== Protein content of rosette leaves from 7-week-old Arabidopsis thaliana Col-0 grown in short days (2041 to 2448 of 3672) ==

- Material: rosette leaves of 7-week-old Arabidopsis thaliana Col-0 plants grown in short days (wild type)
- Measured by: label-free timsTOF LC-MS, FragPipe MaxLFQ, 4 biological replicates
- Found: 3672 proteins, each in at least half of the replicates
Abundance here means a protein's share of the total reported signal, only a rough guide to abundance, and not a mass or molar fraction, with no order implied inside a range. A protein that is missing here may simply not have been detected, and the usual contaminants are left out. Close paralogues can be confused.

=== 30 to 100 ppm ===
- 4CLL7 (4-coumarate--CoA ligase-like 7) [Q9M0X9]
- ABCB26 (ABC transporter B family member 26, chloroplastic) [Q8RY46]
- ABCC4 (ABC transporter C family member 4) [Q7DM58]
- ABCF1 (ABC transporter F family member 1) [Q9FJH6]
- ABCI8 (Iron-sulfur cluster assembly SufBD family protein ABCI8, chloroplastic) [Q9ZS97]
- ACA4 (Calcium-transporting ATPase 4, plasma membrane-type) [O22218]
- ACD31.2 (ALPHA-CRYSTALLIN DOMAIN 31.2, alpha-crystallin domain 32.1) [AT1G06460.1]
- ADNT1 (Mitochondrial adenine nucleotide transporter ADNT1) [O04619]
- AHA11 (ATPase 11, plasma membrane-type) [Q9LV11]
- AHA2 (ATPase 2, plasma membrane-type) [P19456]
- AHASS1 (Acetolactate synthase small subunit 1, chloroplastic) [Q93YZ7]
- AKHSDH1 (Bifunctional aspartokinase/homoserine dehydrogenase 1, chloroplastic) [Q9SA18]
- AKR4C9 (NADPH-dependent aldo-keto reductase, chloroplastic) [Q0PGJ6]
- ALAAT2 (Alanine aminotransferase 2, mitochondrial) [Q9LDV4]
- ALB4 (ALBINO3-like protein 1, chloroplastic) [Q9FYL3]
- ALBA1 (INVOLVED IN rRNA PROCESSING 5) [AT1G29250.1]
- ALDH3I1 (Aldehyde dehydrogenase family 3 member I1, chloroplastic) [Q8W033]
- ALS (Acetolactate synthase, chloroplastic) [P17597]
- AMY1 (Alpha-amylase 1) [Q8VZ56]
- ANN4 (Annexin D4) [Q9ZVJ6]
- AOX1A (Ubiquinol oxidase 1a, mitochondrial) [Q39219]
- APG3 (Peptide chain release factor APG3, chloroplastic) [Q8RX79]
- APK1 (Adenylyl-sulfate kinase 1, chloroplastic) [Q43295]
- APY5 (Probable apyrase 5) [Q6NQA8]
- ASA1 (Anthranilate synthase alpha subunit 1, chloroplastic) [P32068]
- ASP3 (Aspartate aminotransferase 3, chloroplastic) [P46644]
- ASP4 (Aspartate aminotransferase, cytoplasmic isozyme 2) [P46646]
- At1g01725 (Uncharacterized protein) [AT1G01725]
- At1g03030 ((thale cress) hypothetical protein) [AT1G03030]
- At1g04850 (UBA domain-containing protein) [AT1G04850]
- At1g05350 (Ubiquitin-like modifier-activating enzyme 5) [O23034]
- At1g07440 (Tropinone reductase homolog At1g07440) [P0DKI3]
- At1g14930 ((thale cress) hypothetical protein) [AT1G14930]
- At1g16700 (NADH dehydrogenase [ubiquinone] iron-sulfur protein 8-B, mitochondrial) [Q9FX83]
- At1g16790 (At1g16790) [AT1G16790]
- At1g17220 (Translation initiation factor IF-2, chloroplastic) [Q9SHI1]
- At1g21080 (At1g21080/T22I11_9) [AT1G21080]
- At1g29040 (50S ribosomal protein L34) [AT1G29040]
- At1g33810 (Uncharacterized protein) [AT1G33810]
- At1g48090 (Calcium-dependent lipid-binding family protein) [AT1G48090]
- At1g49740 ((thale cress) hypothetical protein) [AT1G49740]
- At1g52740 (Probable histone H2A variant 3) [Q9C944]
- At1g55980 (FAD/NAD(P)-binding oxidoreductase family protein) [AT1G55980]
- At1g60690 (Probable aldo-keto reductase 3) [O22707]
- At1g63660 (GMP synthase [glutamine-hydrolyzing]) [AT1G63660]
- At1g66130 (NAD(P)-binding Rossmann-fold superfamily protein) [AT1G66130]
- At1g69510 (cAMP-regulated phosphoprotein 19-related protein) [AT1G69510]
- At1g71810 (Uncharacterized aarF domain-containing protein kinase At1g71810, chloroplastic) [Q94BU1]
- At1g73650 (Steroid 5-alpha reductase C-terminal domain-containing protein) [AT1G73650]
- At1g75460 (ATP-dependent protease La (LON) domain protein) [AT1G75460]
- At1g76140 (Prolyl endopeptidase) [AT1G76140]
- At1g77710 (Ubiquitin-fold modifier 1) [Q9CA23]
- At2g02400 (NAD(P)-binding Rossmann-fold superfamily protein) [AT2G02400]
- At2g02510 (NADH dehydrogenase [ubiquinone] 1 beta subcomplex subunit 3-A) [O64725]
- At2g03510 (Expressed protein) [AT2G03510]
- At2g14880 (DM2 domain-containing protein) [AT2G14880]
- At2g19680 (Copia-like retroelement pol polyprotein) [AT2G19680]
- At2g20760 (Clathrin light chain 1) [Q9SKU1]
- At2g23820 (5'-deoxynucleotidase) [AT2G23820]
- At2g24280 (Alpha/beta-Hydrolases superfamily protein) [AT2G24280]
- At2g29290 (Tropinone reductase homolog At2g29290) [Q9ZW13]
- At2g34310 (Uncharacterized protein) [AT2G34310]
- At2g35830 (AT2G35830 protein) [AT2G35830]
- At2g36835 ((thale cress) hypothetical protein) [AT2G36835]
- At2g39420 (Putative phospholipase) [AT2G39420]
- At2g40660 (Nucleic acid-binding, OB-fold-like protein) [AT2G40660]
- At2g41040 (Uncharacterized methyltransferase At2g41040, chloroplastic) [Q0WPT7]
- At2g41380 ((thale cress) hypothetical protein) [AT2G41380]
- At2g42975 ((thale cress) hypothetical protein) [AT2G42975]
- At2g45300 (3-phosphoshikimate 1-carboxyvinyltransferase, chloroplastic) [P05466]
- AT2S4 (2S seed storage protein 4) [P15460]
- At3g05730 (Defensin-like protein 205) [Q9M9M3]
- At3g07230 (Wound-induced basic protein) [AT3G07230]
- At3g08840 (D-alanine-D-alanine ligase family) [AT3G08840]
- At3g08860 (Alanine--glyoxylate aminotransferase 2 homolog 3, mitochondrial) [Q9SR86]
- At3g09050 (8-amino-7-oxononanoate synthase) [AT3G09050]
- At3g09350 (Fes1A) [AT3G09350]
- At3g11710 (Lysine--tRNA ligase, cytoplasmic) [Q9ZPI1]
- At3g15610 (Serine-threonine kinase receptor-associated protein) [AT3G15610]
- At3g20790 (NAD(P)-binding Rossmann-fold superfamily protein) [AT3G20790]
- At3g21360 (Clavaminate synthase-like protein At3g21360) [Q9LIG0]
- At3g25545 (AT3g25550/MWL2_17) [AT3G25545]
- At3g26380 (Alpha-galactosidase) [AT3G26380]
- At3g28220 (AT3g28220/T19D11_3) [AT3G28220]
- At3g32930 (6,7-dimethyl-8-ribityllumazine synthase) [AT3G32930]
- At3g45770 (Enoyl-[acyl-carrier-protein] reductase, mitochondrial) [Q8LCU7]
- At3g47560 (Alpha/beta-Hydrolases superfamily protein) [AT3G47560]
- At3g52155 (Uncharacterized protein At3g52155, chloroplastic) [Q94BY1]
- At3g54440 (beta-galactosidase) [AT3G54440]
- At3g59840 (Allyl alcohol dehydrogenase-like protein) [AT3G59840]
- At3g62400 (Cytochrome c oxidase subunit 5C-2) [Q9LZQ0]
- At3g62530 (Uncharacterized protein At3g62530) [AT3G62530]
- At4g01870 (TolB protein-like protein) [AT4G01870]
- At4g03200 (Uncharacterized protein At4g03200) [AT4G03200]
- At4g09620 (Uncharacterized protein At4g09620) [AT4G09620]
- At4g12340 (AT4g12340/T4C9_180) [AT4G12340]
- At4g12830 (AT4g12830/T20K18_180) [AT4G12830]
- At4g13180 (Uncharacterized protein) [AT4G13180]
- At4g13780 (Methionine--tRNA ligase, cytoplasmic) [Q9SVN5]
- At4g14930 ((thale cress) hypothetical protein) [AT4G14930]
- At4g16800 (Probable enoyl-CoA hydratase 2, mitochondrial) [F4JML5]
- At4g25300 (SRG1-like protein) [AT4G25300]
- At4g27230 (Probable histone H2A.3) [O81826]
- At4g28480 (DNAJ heat shock family protein) [AT4G28480]
- At4g29480 ((thale cress) hypothetical protein) [AT4G29480]
- At4g29670 (Thioredoxin-like 2-2, chloroplastic) [Q8LCT3]
- At4g29700 (Uncharacterized protein) [AT4G29700]
- At4g30310 (FGGY carbohydrate kinase domain-containing protein) [AT4G30310]
- At4g34150 (At4g34150) [AT4G34150]
- At4g34215 (Probable carbohydrate esterase At4g34215) [Q8L9J9]
- At4g35360 (Pantothenate kinase) [AT4G35360]
- At4g38690 ((thale cress) hypothetical protein) [AT4G38690]
- At5g01010 (Uncharacterized protein At5g01010) [AT5G01010]
- At5g02560 (Probable histone H2A.4) [Q9LZ46]
- At5g03370 (acylphosphatase) [AT5G03370]
- At5g03430 (FAD synthase) [AT5G03430]
- At5g04830 ((thale cress) hypothetical protein) [AT5G04830]
- At5g11560 (ER membrane protein complex subunit 1) [AT5G11560]
- At5g11770 (NADH dehydrogenase [ubiquinone] iron-sulfur protein 7, mitochondrial) [Q42577]
- At5g13200 (GEM-like protein 5) [Q9LYV6]
- At5g15910 (NAD(P)-binding Rossmann-fold superfamily protein) [AT5G15910]
- At5g19370 (Rhodanese-like/PpiC domain-containing protein 12, chloroplastic) [Q93WI0]
- At5g20160 (H/ACA ribonucleoprotein complex subunit 2) [AT5G20160]
- At5g23250 (Succinate--CoA ligase [ADP-forming] subunit alpha-2, mitochondrial) [Q8LAD2]
- At5g25070 (Neurofilament light protein) [AT5G25070]
- At5g26710 (Glutamate--tRNA ligase, cytoplasmic) [O82462]
- At5g27390 (PsbP C-terminal domain-containing protein) [AT5G27390]
- At5g35970 (AT5G35970 protein) [AT5G35970]
- At5g39080 (Uncharacterized protein) [AT5G39080]
- At5g39410 (Probable mitochondrial saccharopine dehydrogenase-like oxidoreductase At5g39410) [Q8LGI2]
- At5g42100 (Glucan endo-1,3-beta-glucosidase 10) [Q9FHX5]
- At5g52190 (At5g52190) [AT5G52190]
- At5g55450 ((thale cress) hypothetical protein) [AT5G55450]
- At5g55610 (Isopentenyl-diphosphate delta-isomerase) [AT5G55610]
- At5g57330 (glucose-6-phosphate 1-epimerase) [AT5G57330]
- At5g57345 (Uncharacterized protein At5g57345) [AT5G57345]
- At5g64430 (At5g64430) [AT5G64430]
- At5g67290 (Uncharacterized protein At5g67290) [AT5G67290]
- AtEH2 (Arabidopsis thaliana EH domain containing protein 2) [AT1G21630]
- AtSAP130a (spliceosome-associated protein 130 a, Arabidopsis thaliana spliceosome-associated protein 130 a) [AT3G55200.1]
- ATTI7 (Defensin-like protein 192) [Q42330]
- AtTIM21L-2 (AtTim21-like 2) [AT3G56430.1]
- BAG4 (BAG family molecular chaperone regulator 4) [Q8RX71]
- BAM5 (Beta-amylase 5) [P25853]
- BAM6 (Beta-amylase 6) [Q8L762]
- BCA3 (Beta carbonic anhydrase 3) [Q9ZUC2]
- BGAL8 (Beta-galactosidase 8) [Q9SCV4]
- BGLU42 (Beta-glucosidase 42) [Q9FIW4]
- BIP2 (Heat shock 70 kDa protein BIP2) [Q39043]
- BSL2 (Serine/threonine-protein phosphatase BSL2) [Q9SJF0]
- BXL6 (Probable beta-D-xylosidase 6) [Q9LXA8]
- CAND1 (Cullin-associated NEDD8-dissociated protein 1) [Q8L5Y6]
- CATHB2 (Cathepsin B-like protease 2) [Q93VC9]
- CAX3 (Vacuolar cation/proton exchanger 3) [Q93Z81]
- CBR1 (NADH--cytochrome b5 reductase 1) [Q9ZNT1]
- CBSCBS2 (SNF1-related protein kinase regulatory subunit gamma-1-like) [Q9CAR3]
- CBSDUF2 (DUF21 domain-containing protein At4g14230) [Q4V3C7]
- CCR1 (Cinnamoyl-CoA reductase 1) [Q9S9N9]
- CCT7 (T-complex protein 1 subunit eta) [Q9SF16]
- CHLH (Magnesium-chelatase subunit ChlH, chloroplastic) [Q9FNB0]
- CHLI2 (Magnesium-chelatase subunit ChlI-2, chloroplastic) [Q5XF33]
- CLPF (Clp protease adapter protein ClpF, chloroplastic) [Q67Y99]
- CML20 (Probable calcium-binding protein CML20) [O82659]
- CML35 (Probable calcium-binding protein CML35) [P30188]
- CML49 (Probable calcium-binding protein CML49) [Q8W4L0]
- CML50 (Probable calcium-binding protein CML50) [Q9FYE4]
- COAD (Phosphopantetheine adenylyltransferase) [Q9ZPV8]
- COG0212 (5-formyltetrahydrofolate cyclo-ligase-like protein COG0212) [Q9SRE0]
- COX5B-2 (Cytochrome c oxidase subunit 5b-2, mitochondrial) [Q9SSB8]
- COX6A (Cytochrome c oxidase subunit 6a, mitochondrial) [Q9T070]
- CPA (N-carbamoylputrescine amidase) [Q8VYF5]
- CPK21 (Calcium-dependent protein kinase 21) [Q9ZSA2]
- CRD (12S seed storage protein CRD) [Q9ZWA9]
- CRT3 (Calreticulin-3) [O04153]
- CRWN4 (Protein CROWDED NUCLEI 4) [Q9FLH0]
- CSE (Caffeoylshikimate esterase) [Q9C942]
- CSP2 (Cold shock protein 2) [Q41188]
- CTEXP (cytoplasmic tRNA export protein) [AT2G40730]
- CTF2B [AT2G29720.1]
- CXE5 (Probable carboxylesterase 5) [Q9FX94]
- CYP19-2 (Peptidyl-prolyl cis-trans isomerase CYP19-2) [Q9SKQ0]
- CYP21-4 (Peptidyl-prolyl cis-trans isomerase CYP21-4) [Q9C835]
- CYP71B26 (Cytochrome P450 71B26) [Q9LTL0]
- CYP97C1 (Carotene epsilon-monooxygenase, chloroplastic) [Q6TBX7]
- CYSD1 (Bifunctional L-3-cyanoalanine synthase/cysteine synthase D1) [Q9S6Z7]
- CYT1 (Mannose-1-phosphate guanylyltransferase 1) [O22287]
- CYTC-2 (Cytochrome c-2) [Q9T0G2]
- D2HGDH (D-2-hydroxyglutarate dehydrogenase, mitochondrial) [O23240]
- DAP2 (M18 aspartyl aminopeptidase2) [AT5G04710]
- DAPB3 (Dihydrodipicolinate reductase-like protein CRR1, chloroplastic) [Q9FJ82]
- DEK3 (DEK domain-containing chromatin-associated protein 3) [Q9SUA1]
- DRP3B (Dynamin-related protein 3B) [Q8LFT2]
- EDA2 (Probable serine protease EDA2) [Q1PF50]
- EIF2B (Eukaryotic translation initiation factor 2 subunit beta) [Q41969]
- ENODL1 (Early nodulin-like protein 1) [Q9FN39]
- ENODL15 (Early nodulin-like protein 15) [Q9SZ51]
- ERDJ2A (DnaJ protein ERDJ2A) [Q0WT48]
- ERDJ3B (DnaJ protein ERDJ3B) [Q9LZK5]
- F3H (Naringenin,2-oxoglutarate 3-dioxygenase) [Q9S818]
- FAB2 (Stearoyl-[acyl-carrier-protein] 9-desaturase 7, chloroplastic) [O22832]
- FC2 (Ferrochelatase-2, chloroplastic) [O04921]
- FKBP17-1 (Peptidyl-prolyl cis-trans isomerase FKBP17-1, chloroplastic) [O81864]
- FSD2 (Superoxide dismutase [Fe] 2, chloroplastic) [Q9LU64]
- FTSH11 (ATP-dependent zinc metalloprotease FTSH 11, chloroplastic/mitochondrial) [Q9FGM0]
- G6PD5 (Glucose-6-phosphate 1-dehydrogenase 5, cytoplasmic) [Q9LK23]
- GASA1 (Gibberellin-regulated protein 1) [P46689]
- GDH2 (Glutamate dehydrogenase 2) [Q38946]
- GDPD5 (Glycerophosphodiester phosphodiesterase GDPD5) [Q9C907]
- GGPPS1 (Heterodimeric geranylgeranyl pyrophosphate synthase large subunit 1, chloroplastic) [P34802]
- GLX2-4 (Probable hydroxyacylglutathione hydrolase 2, chloroplastic) [Q8LDW8]
- GPP2 ((DL)-glycerol-3-phosphatase 2) [Q8VZP1]
- GRP3 (Glycine-rich protein 3) [Q9SL15]
- GRXS15 (Monothiol glutaredoxin-S15, mitochondrial) [Q8LBK6]
- GSTT1 (Glutathione S-transferase T1) [Q9ZRT5]
- GSTU13 (Glutathione S-transferase U13) [Q9FUS6]
- GSTU18 (Glutathione S-transferase U18) [Q9FUS9]
- HEXO3 (Beta-hexosaminidase 3) [Q8L7S6]
- HGO (Homogentisate 1,2-dioxygenase) [Q9ZRA2]
- HISN1A (ATP phosphoribosyltransferase 1, chloroplastic) [Q9S762]
- HMGB3 (High mobility group B protein 3) [P93047]
- HOP1 (Hsp70-Hsp90 organizing protein 1) [Q9LNB6]
- IDH2 (Isocitrate dehydrogenase [NAD] regulatory subunit 2, mitochondrial) [P93032]
- IF3-4 (Translation initiation factor IF3-4, chloroplastic) [Q94B52]
- IMP1B (Mitochondrial ATP-independent inner membrane protease subunit 2) [Q84VZ6]
- IMPA1 (Importin subunit alpha-1) [Q96321]
- ISA3 (Isoamylase 3, chloroplastic) [Q9M0S5]
- JAL34 (Jacalin-related lectin 34) [O04310]
- JMJ30 (Lysine-specific demethylase JMJ30) [Q8RWR1]
- JOX2 (Jasmonate-induced oxygenase 2) [Q9FFF6]
- KDSA1 (2-dehydro-3-deoxyphosphooctonate aldolase 1) [Q9AV97]
- KDSB (3-deoxy-manno-octulosonate cytidylyltransferase, mitochondrial) [Q9C920]
- KEA2 (K(+) efflux antiporter 2, chloroplastic) [O65272]
- KIN14B (Kinesin-like protein KIN-14B) [Q9FKP4]
- KING1 (SNF1-related protein kinase regulatory subunit gamma-1) [Q8LBB2]
- KPHMT1 (3-methyl-2-oxobutanoate hydroxymethyltransferase 1, mitochondrial) [O82357]
- LACS6 (Long chain acyl-CoA synthetase 6, peroxisomal) [Q8LPS1]
- LACS8 (Long chain acyl-CoA synthetase 8) [Q9SJD4]
- LGALDH (L-galactose dehydrogenase) [O81884]
- LHCA6 (Photosystem I chlorophyll a/b-binding protein 6, chloroplastic) [Q8LCQ4]
- LOG8 (Cytokinin riboside 5'-monophosphate phosphoribohydrolase LOG8) [Q84MC2]
- LOX1 (Linoleate 9S-lipoxygenase 1) [Q06327]
- LTPG6 (Non-specific lipid transfer protein GPI-anchored 6) [F4I082]
- MAP1B (Methionine aminopeptidase 1B, chloroplastic) [Q9FV52]
- MAP65-1 (65-kDa microtubule-associated protein 1) [Q9FLP0]
- MBD11 (Methyl-CpG-binding domain-containing protein 11) [Q9LW00]
- MCCB (Methylcrotonoyl-CoA carboxylase beta chain, mitochondrial) [Q9LDD8]
- MET3 (DNA (cytosine-5)-methyltransferase 3) [Q9T0I1]
- MIC10 (MICOS complex subunit MIC10) [Q8LAJ9]
- MLP31 (MLP-like protein 31) [Q941R6]
- MOCS2 (Molybdopterin synthase catalytic subunit) [O22827]
- MORF8 (Multiple organellar RNA editing factor 8, chloroplastic/mitochondrial) [Q9LKA5]
- MOS11 (Protein MODIFIER OF SNC1 11) [Q9LZ08]
- MPK4 (Mitogen-activated protein kinase 4) [Q39024]
- MPPalpha2 (Probable mitochondrial-processing peptidase subunit alpha-2, chloroplastic/mitochondrial) [O04308]
- MRF3 (MA3 DOMAIN-CONTAINING TRANSLATION REGULATORY FACTOR 3) [Q8W4Q4]
- MTK (Methylthioribose kinase) [Q9C6D2]
- MUR1 (GDP-mannose 4,6 dehydratase 2) [P93031]
- MVP1 (Inactive GDSL esterase/lipase-like protein 25) [Q7XA74]
- NAGLU (Alpha-N-acetylglucosaminidase) [Q9FNA3]
- NCA1 (Protein NCA1) [Q9M2V1]
- ndhT (NAD(P)H-quinone oxidoreductase subunit T, chloroplastic) [Q9SMS0]
- NIFS1 (Cysteine desulfurase, mitochondrial) [O49543]
- NIFU1 (NifU-like protein 1, chloroplastic) [Q93W77]
- NIFU4 (NifU-like protein 4, mitochondrial) [Q9LIG6]
- NIFU5 (NifU-like protein 5, mitochondrial) [Q9C8J2]
- NIG (NSP (nuclear shuttle protein)-interacting GTPase) [AT4G13350]
- NLP2 (Deaminated glutathione amidase, chloroplastic/cytosolic) [Q94JV5]
- NodGS (nodulin/glutamine synthase-like protein) [AT3G53180]
- NQR [AT1G49670.1]
- NRS/ER (Bifunctional dTDP-4-dehydrorhamnose 3,5-epimerase/dTDP-4-dehydrorhamnose reductase) [Q9LQ04]
- NTR1 (Thioredoxin reductase 1, mitochondrial) [Q39243]
- NUDT14 (Nudix hydrolase 14, chloroplastic) [Q9SZ63]
- NUDT19 (Nudix hydrolase 19, chloroplastic) [Q94A82]
- NUP50A (Nuclear pore complex protein NUP50A) [Q9C829]
- OEP163 (Outer envelope pore protein 16-3, chloroplastic/mitochondrial) [O48528]
- OEP24B (Outer envelope pore protein 24B, chloroplastic) [Q8H0Y1]
- OEP80 (Outer envelope protein 80, chloroplastic) [Q9C5J8]
- OR (Protein ORANGE, chloroplastic) [Q9FKF4]
- OST1B (Dolichyl-diphosphooligosaccharide--protein glycosyltransferase subunit 1B) [Q9ZUA0]
- OST3B (Probable dolichyl-diphosphooligosaccharide--protein glycosyltransferase subunit 3B) [Q9SYB5]
- OVA1 (Methionine--tRNA ligase, chloroplastic/mitochondrial) [Q9M2T9]
- OVA2 (Isoleucine--tRNA ligase, chloroplastic/mitochondrial) [Q8RXK8]
- OVA3 (Glutamate--tRNA ligase, chloroplastic/mitochondrial) [Q9FEA2]
- OXP1 (5-oxoprolinase 1) [Q9FIZ7]
- OXR5 (oxidation resistance 5) [AT5G39590]
- P5CSB (Delta-1-pyrroline-5-carboxylate synthase B) [P54888]
- PAF2 (Proteasome subunit alpha type-1-B) [O23712]
- PAP17 (Purple acid phosphatase 17) [Q9SCX8]
- PAP85 (Vicilin-like seed storage protein At3g22640) [Q9LUJ7]
- PBC1 (Proteasome subunit beta type-3-A) [Q9XI05]
- PCK1 (Phosphoenolpyruvate carboxykinase (ATP) 1) [Q9T074]
- PDCB4 (PLASMODESMATA CALLOSE-BINDING PROTEIN 4) [Q93V72]
- PDF1B (Peptide deformylase 1B, chloroplastic/mitochondrial) [Q9FUZ2]
- PDH-E1 BETA (Pyruvate dehydrogenase E1 component subunit beta-2, chloroplastic) [Q9C6Z3]
- PDIL5-2 (Protein disulfide-isomerase 5-2) [Q94F09]
- PDS5A (Sister chromatid cohesion protein PDS5 homolog A) [B6EUB3]
- PER1 (1-Cys peroxiredoxin PER1) [O04005]
- PER21 (Peroxidase 21) [Q42580]
- PER52 (Peroxidase 52) [Q9FLC0]
- PEX14 (Peroxisomal membrane protein PEX14) [Q9FXT6]
- PFD1 (Prefoldin subunit 1) [Q94AF7]
- PFD3 (Prefoldin subunit 3) [P57741]
- PFD4 (Prefoldin subunit 4) [Q9M4B5]
- PFK4 (ATP-dependent 6-phosphofructokinase 4, chloroplastic) [Q9FKG3]
- PFP-ALPHA1 (Pyrophosphate--fructose 6-phosphate 1-phosphotransferase subunit alpha 1) [Q9SYP2]
- PFP-BETA2 (Pyrophosphate--fructose 6-phosphate 1-phosphotransferase subunit beta 2) [F4JGR5]
- PGDH2 (D-3-phosphoglycerate dehydrogenase 2, chloroplastic) [O04130]
- PGF10 (Polygalacturonase Clade F 10) [AT3G62110]
- PGF4 (Polygalacturonase Clade F 4) [AT3G06770]
- PGF8 (Polygalacturonase Clade F 8) [AT3G57790]
- PHOS32 (Universal stress protein PHOS32) [Q8VYN9]
- PIP (Proline iminopeptidase) [P93732]
- PLGG1 (Plastidal glycolate/glycerate translocator 1, chloroplastic) [Q9FVQ4]
- PRS1 (Ribose-phosphate pyrophosphokinase 1, chloroplastic) [Q42581]
- PSB27-2 (Photosystem II D1 precursor processing protein PSB27-H2, chloroplastic) [Q9ZVZ9]
- psbL (Photosystem II reaction center protein L) [P60129]
- PTEN2A (Phosphatidylinositol 3,4,5-trisphosphate 3-phosphatase and protein-tyrosine-phosphatase PTEN2A) [Q9LT75]
- PUR7 (Phosphoribosylaminoimidazole-succinocarboxamide synthase, chloroplastic) [P38025]
- PUX4 (Plant UBX domain-containing protein 4) [Q8RWU7]
- PVA12 (Vesicle-associated protein 1-2) [Q9SHC8]
- PYG7 (Tetratricopeptide repeat domain-containing protein PYG7, chloroplastic) [B9DHG0]
- PYK [AT3G06610]
- PYL1 (Abscisic acid receptor PYL1) [Q8VZS8]
- QPT (Nicotinate-nucleotide pyrophosphorylase [carboxylating], chloroplastic) [Q9ZU32]
- RABA1D (Ras-related protein RABA1d) [Q9SN35]
- RABA5C (Ras-related protein RABA5c) [P28187]
- RABF1 (Ras-related protein RABF1) [Q9CB01]
- RABG3A (Ras-related protein RABG3a) [Q948K8]
- RAD52-1 (DNA repair RAD52-like protein 1, mitochondrial) [Q9FVV7]
- REC1 (Protein REDUCED CHLOROPLAST COVERAGE 1) [F4HS99]
- RFS5 (Probable galactinol--sucrose galactosyltransferase 5) [Q9FND9]
- RH3 (DEAD-box ATP-dependent RNA helicase 3, chloroplastic) [Q8L7S8]
- RH38 (DEAD-box ATP-dependent RNA helicase 38) [Q93ZG7]
- RPH1 (Protein RESISTANCE TO PHYTOPHTHORA 1, chloroplastic) [Q9ZU82]
- RPL10C (Large ribosomal subunit protein uL16x) [Q93W22]
- RPL13D (Large ribosomal subunit protein eL13x) [Q9FF90]
- rpl16 (Large ribosomal subunit protein uL16c) [P56793]
- RPL18B (Large ribosomal subunit protein eL18y) [P42791]
- rpl23-A (Large ribosomal subunit protein uL23cz/uL23cy) [P61845]
- RPL27AC (Large ribosomal subunit protein uL15x) [P49637]
- RPL30C (Large ribosomal subunit protein eL30x) [Q9LSA3]
- RPL36B (Large ribosomal subunit protein eL36y) [Q9M352]
- RPL7AA (Large ribosomal subunit protein eL8z) [P49692]
- RPL8C (Large ribosomal subunit protein uL2x) [Q42064]
- RPN6 (26S proteasome non-ATPase regulatory subunit 11 homolog) [Q9LP45]
- RPS12C (Small ribosomal subunit protein eS12y) [Q9SKZ3]
- rps14 (Small ribosomal subunit protein uS14c) [P56804]
- rps2 (Small ribosomal subunit protein uS2c) [P56797]
- RPS27D (Small ribosomal subunit protein eS27w) [Q8L953]
- RPS3AB (Small ribosomal subunit protein eS1y) [Q42262]
- RPS3C (Small ribosomal subunit protein uS3x) [Q9FJA6]
- RPT6A (26S proteasome regulatory subunit 8 homolog A) [Q9C5U3]
- SAMC1 (S-adenosylmethionine carrier 1, chloroplastic/mitochondrial) [Q94AG6]
- SAP1 (secreted aspartic protease 1) [AT1G03230.1]
- SARD4 (Protein SAR DEFICIENT 4) [Q9FLY0]
- SBT1.6 (Subtilisin-like protease SBT1.6) [O49607]
- SCPL26 (Serine carboxypeptidase-like 26) [Q9ZQQ0]
- SCPL3 (Serine carboxypeptidase-like 3) [Q9CAU1]
- SDH6 (Succinate dehydrogenase subunit 6, mitochondrial) [Q941A6]
- SDP (S1 domain-containing RBP) [AT1G12800]
- SEC221 (25.3 kDa vesicle transport protein SEC22-1) [Q94AU2]
- SEC6 (Exocyst complex component SEC6) [Q94AI6]
- SGPP (Haloacid dehalogenase-like hydrolase domain-containing protein Sgpp) [Q9ZVJ5]
- SHM2 (Serine hydroxymethyltransferase 2, mitochondrial) [Q94C74]
- SKL2 (Probable inactive shikimate kinase like 2, chloroplastic) [O82290]
- SMD1B (Small nuclear ribonucleoprotein SmD1b) [Q9SY09]
- SNAT2 (GCN5-related N-acetyltransferase 1, chloroplastic) [Q9C666]
- SPP (Stromal processing peptidase, chloroplastic) [Q9FIH8]
- SQD2 (Sulfoquinovosyl transferase SQD2) [Q8S4F6]
- SSU2 (3-isopropylmalate dehydratase small subunit 2) [Q9ZW84]
- STL2P (SEC12-like protein 2) [Q39221]
- SUS1 (Sucrose synthase 1) [P49040]
- SYNO (Asparagine--tRNA ligase, chloroplastic/mitochondrial) [O48593]
- TAT (Tyrosine aminotransferase) [Q9LVY1]
- TIC32 (Short-chain dehydrogenase TIC 32, chloroplastic) [A2RVM0]
- TIF3C1 (Eukaryotic translation initiation factor 3 subunit C) [O49160]
- TIF3F1 (Eukaryotic translation initiation factor 3 subunit F) [O04202]
- TIM9 (Mitochondrial import inner membrane translocase subunit TIM9) [Q9XGX9]
- TKL-2 (Transketolase-2, chloroplastic) [F4IW47]
- TMN1 (Transmembrane 9 superfamily member 1) [Q940G0]
- TMN3 (Transmembrane 9 superfamily member 3) [Q9ZPS7]
- TOC34 (Translocase of chloroplast 34, chloroplastic) [Q38906]
- TOM40-1 (Mitochondrial import receptor subunit TOM40-1) [Q9LHE5]
- TPL (Protein TOPLESS) [Q94AI7]
- TPR4 (tetratricopeptide repeat 4) [AT1G04530.1]
- TRPA1 (Tryptophan synthase alpha chain) [O22765]
- TSN2 (Ribonuclease TUDOR 2) [Q9FLT0]
- TUB2 (tubulin beta chain 2) [AT5G62690.1]
- TUBB6 (Tubulin beta-6 chain) [P29514]
- UAH (Ureidoglycolate hydrolase) [Q8VXY9]
- UBP12 (Ubiquitin C-terminal hydrolase 12) [Q9FPT1]
- UBP13 (Ubiquitin C-terminal hydrolase 13) [Q84WU2]
- UGT72B1 (UDP-glycosyltransferase 72B1) [Q9M156]
- UGT74C1 (UDP-glycosyltransferase 74C1) [Q9SKC1]
- UGT87A2 (UDP-glycosyltransferase 87A2) [O64733]
- UMK3 (UMP-CMP kinase 3) [O04905]
- UXS6 (UDP-glucuronic acid decarboxylase 6) [Q9ZV36]
- VDAC4 (Mitochondrial outer membrane protein porin 4) [Q9FKM2]
- VHA-a2 (V-type proton ATPase subunit a2) [Q9SJT7]
- VIP1 (Inositol hexakisphosphate and diphosphoinositol-pentakisphosphate kinase VIP1) [F4J8C6]
- VPS20.1 (Vacuolar protein sorting-associated protein 20 homolog 1) [Q8GXN6]
- VPS29 (Vacuolar protein sorting-associated protein 29) [Q9STT2]
- VSP3 (Vegetative Storage Protein 3) [AT4G29260.1]
- VTC4 (Inositol-phosphate phosphatase) [Q9M8S8]
- VTI11 (Vesicle transport v-SNARE 11) [Q9SEL6]
- WIN2 (Probable protein phosphatase 2C 59) [Q8RXV3]
- WLIM1 (LIM domain-containing protein WLIM1) [Q94JX5]
- XTH7 (Probable xyloglucan endotransglucosylase/hydrolase protein 7) [Q8LER3]